## Glycine max DHAR3, DHAR class glutathione S-transferase [C6TGU0]

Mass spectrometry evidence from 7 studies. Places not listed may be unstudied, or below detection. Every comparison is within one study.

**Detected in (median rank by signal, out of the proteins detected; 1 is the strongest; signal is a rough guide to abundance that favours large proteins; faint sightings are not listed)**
- leaf (Glycine max with Tetranychus urticae) [#220 of 840 (1 study)]
- tofu [#280 of 1300 (1 study)]
- miso (microbial community with Glycine max) [#390 of 1200 (1 study)]
- radicle [#660 of 3100 (1 study)]
- leaf [#510 of 1800 (3 studies, 190 to 560)]
- alternative protein food [#800 of 4300 (1 study)]
- tempeh (microbial community with Glycine max) [#430 of 1100 (1 study)]
- seed [#1000 of 3500 (1 study)]

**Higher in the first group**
- radicles of germinating soybean seeds | 50 mM CaCl2 vs water | 1.6x (n=3)